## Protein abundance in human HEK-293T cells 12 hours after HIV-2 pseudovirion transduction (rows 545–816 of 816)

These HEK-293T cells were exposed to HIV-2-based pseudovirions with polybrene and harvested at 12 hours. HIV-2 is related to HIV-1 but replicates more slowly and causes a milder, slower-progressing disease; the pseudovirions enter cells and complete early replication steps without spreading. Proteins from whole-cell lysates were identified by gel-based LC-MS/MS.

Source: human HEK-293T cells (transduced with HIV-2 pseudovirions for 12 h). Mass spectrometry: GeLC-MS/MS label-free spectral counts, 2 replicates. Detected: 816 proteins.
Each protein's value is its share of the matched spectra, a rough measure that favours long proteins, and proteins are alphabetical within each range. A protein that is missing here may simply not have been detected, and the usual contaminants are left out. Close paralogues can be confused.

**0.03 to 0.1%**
CENPV; COPG1; DCTN1; DNAJC8; EIF2B4; FKBP4; GRPEL1; IGF2BP3; MACF1; MCM6; NHP2; OTUD6B; PCMT1; POLR2A; RPRD1B; RPS15A; SLK; SSRP1; SUB1; TCOF1; TPM3; UBE2S; XPO1; ZC3H14.

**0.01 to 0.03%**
AASDHPPT; ACAT1; ACAT2; ACIN1; ACTN1; ADD1; ADSL; ADSS2; AFDN; AKR7A2; ALDH9A1; ALDOC; ALYREF; ARID1A; ARPC3; ARPC4.
ASPM; ATAD3A; ATP6V1A; ATP6V1E1; BOLA2; BRIX1; BSG; BTF3; CAT; CBR1; CCAR1; CCAR2; CCDC47; CDC42; CDC5L; CFL2.
CHCHD3; CHORDC1; CIRBP; CNBP; CNTRL; COLGALT1; COX5B; CPNE1; CS; CTNNB1; CTNND1; DBNL; DCTN2; DCTPP1; DDX19A; DDX23.
DDX54; DDX56; DENR; DLAT; DLST; DPP3; DYNC1LI1; ECHS1; EEA1; EEF1A2; EEF1E1; EFTUD2; EIF3G; EIF3I; EIF4G2; EIF6.
ELAC2; ETFA; FABP5; FARSB; FBL; FHL1; FOXK1; FUBP3; GATAD2A; GATD3; GDI1; GLOD4; GMPS; GNB1; GNL1; GNL3.
GRSF1; GSPT2; GTF2F1; GTPBP4; HARS1; HAX1; HDGF; IK; IPO7; IQGAP1; ITPA; KRI1; LAP3; LRPPRC; LTA4H; LUC7L3.
MAGED2; MARS1; MCM2; MCM7; MCMBP; MPHOSPH10; MRPL45; MRPS18B; NACA; NAP1L1; NCAPH; NDUFAF2; NDUFB10; NKRF; NOP2; NOP53.
NOP56; NPEPPS; NSFL1C; NTPCR; NUDT21; NUP188; PAFAH1B3; PDE12; PELP1; PES1; PIN1; PITPNB; PNN; PNPT1; POLR1A; PPP1CA.
PPP2CA; PPP5C; PRDX2; PRDX3; PRDX4; PRMT5; PRPF19; PRPF40A; PRPF6; PRRC2A; PSAT1; PSMA2; PSMA3; PSMA7; PSMC1; PSMD9.
PUF60; PYCR2; RAC1/RAC3; RANBP2; RAVER1; RBM12; RNF114; RPL27; RPL30; RPL37; RPS13; RRP15; RRP1B; RRP9; SAFB2; SCRIB.
SEC13; SERBP1; SF3A2; SH3GLB1; SMARCA4; SMC4; SNX2; SPTB; SPTBN2; SPTBN5; SRM; SRRM1; STAU1; SUMF2; SURF6; SYMPK.
TAGLN2; TBC1D4; TCEA1; TFAM; TMED10; TNPO1; TOMM70; TP53BP2; TPX2; TRAP1; TRIP6; TTC1; TTLL12; TUFM; TXNDC5; U2SURP.
UBA5; UBAP2L; UHRF1; UPF1; UQCRC1; UTP14A; VBP1; VDAC2; WDR77; WTAP; XRN2; ZC3H15; ZFR; ZNF207; ZNF598; ZNRD2.
ZYX.

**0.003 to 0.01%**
ADO; ANXA1; ASH1L; ATP6V1B2; BOP1; CD2BP2; CEP290; CLUH; CWC27; DDX42; DDX46; DPYSL3; EIF3B; EIF3E; EXOSC10; GOLIM4; GSR.
KLC2; MRPL17; MSH6; MTAP; PFDN2; PHLDB1; POLR1E; PPAN; RAB11A/RAB11B; RBM28; RBM42; RPS23; SCRN1; SMARCA5; TMPO; TP53BP1; TXNL1.
UBAP2; UNC45A; VPS35; XPO5; ZC3H18.